## Small ribosomal subunit protein mS29 (mRpS29) in Drosophila melanogaster [Q9W253]

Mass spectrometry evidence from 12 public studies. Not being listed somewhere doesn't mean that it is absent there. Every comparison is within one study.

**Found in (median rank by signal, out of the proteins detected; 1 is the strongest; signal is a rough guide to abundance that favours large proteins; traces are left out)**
  flight muscle; rank 440 of 2200 (1 study)
  whole body; rank 1500 of 4900 (2 studies, 970 to 1900)
  head; rank 2300 of 5300 (3 studies, 2000 to 2400)
  prepupa; rank 2700 of 6900 (1 study)
  S2R+ cells; rank 2200 of 4200 (1 study)
  testis; rank 2800 of 5700 (1 study)
  larva; rank 2800 of 5100 (2 studies, 2600 to 2900)

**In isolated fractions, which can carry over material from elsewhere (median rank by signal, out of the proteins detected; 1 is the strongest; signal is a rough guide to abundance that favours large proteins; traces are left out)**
  Kc167 cells, nucleus; rank 1100 of 3600 (1 study)

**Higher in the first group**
  dissected guts of adult female Drosophila melanogaster | P. entomophila infection (16 h) vs uninfected | 1.7x (n=5)

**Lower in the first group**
  indirect flight muscles of adult Drosophila melanogaster | salm knockdown vs wild type | 1.5x (n=2)

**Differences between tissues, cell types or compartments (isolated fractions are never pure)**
  Drosophila melanogaster | jump muscle vs flight muscle | 4.2x lower (n=2)